Title: CL 76:12

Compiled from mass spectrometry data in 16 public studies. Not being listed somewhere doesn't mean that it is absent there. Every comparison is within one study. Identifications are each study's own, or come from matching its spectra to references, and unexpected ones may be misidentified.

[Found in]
heart (Mus musculus); 3 studies
kidney (Mus musculus); 2 studies
sciatic nerve (Mus musculus); 2 studies
skeletal muscle (Mus musculus); 2 studies
BT-549 cells (Homo sapiens); 1 study
brown adipose tissue (Mus musculus); 1 study
retina (Mus musculus); 1 study
blood plasma (Mus musculus); 1 study
dorsal root ganglion (Mus musculus); 1 study
epididymal adipose tissue (Mus musculus); 1 study
cerebral cortex (Mus musculus); 1 study
liver (Mus musculus); 1 study
inguinal adipose tissue (Mus musculus); 1 study
perigonadal adipose tissue (Mus musculus); 1 study
colon (Rattus norvegicus); 1 study
intestinal neoplasm (Rattus norvegicus); 1 study
gastrocnemius muscle (Rattus norvegicus); 1 study
heart (Rattus norvegicus); 1 study

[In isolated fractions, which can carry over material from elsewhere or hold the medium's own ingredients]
gastrocnemius muscle, mitochondria (Rattus norvegicus); 1 study

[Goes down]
aged (112 weeks) vs young (8 weeks) — cerebral cortex of male C57BL/6J mice — 2.3-fold (n=5)
VLCAD knockout vs wild type, both on chow diet and fed — hearts of seven-month-old male mice on a chow diet, fed — 1.8-fold (n=9)
VLCAD knockout vs wild type, both on high-fat diet and fasted — hearts of seven-month-old male mice on a high-fat diet, fasted 24 h — 2.9-fold (n=10)
CHCHD10 S55L mutant vs wild type, both on control diet — heart of 75-day-old mice — 3.3-fold (n=8)
mdx/mTR vs wild type — tibialis anterior muscle of mice — 1.6-fold (n=6)
10 days after rotator cuff tear vs before tear — left supraspinatus muscle of rats — 3.7-fold (n=5)
30 days after rotator cuff tear vs before tear — left supraspinatus muscle of rats — 2.8-fold (n=5)